CLNS1A – Methylosome subunit pICln, Gallus gallus [F1NYD4]

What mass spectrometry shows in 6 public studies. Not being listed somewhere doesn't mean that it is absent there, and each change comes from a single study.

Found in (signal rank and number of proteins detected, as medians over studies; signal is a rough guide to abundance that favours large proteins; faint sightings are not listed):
  midbrain [#1300 of 5800 (1 study)]
  DT40 cells [#1400 of 5100 (2 studies, 1000 to 1700)]
  chondrogenic micromass culture [#2400 of 5900 (1 study)]
  bursa of Fabricius (Gallus gallus with Reticuloendotheliosis virus) [#3300 of 5600 (1 study)]
  brain [#3500 of 6300 (1 study)]

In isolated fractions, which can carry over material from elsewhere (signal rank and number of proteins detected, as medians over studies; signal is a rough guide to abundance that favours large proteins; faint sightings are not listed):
  DT40 cells, chromatin [#740 of 4200 (1 study)]

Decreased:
  day 15 vs day 1 of chondrogenic culture — chondrogenic micromass cultures from chicken embryonic limb bud chondroprogenitor cells — 2.9× (n=3)
  day 6 vs day 1 of chondrogenic culture — chondrogenic micromass cultures from chicken embryonic limb bud chondroprogenitor cells — 2.3× (n=3)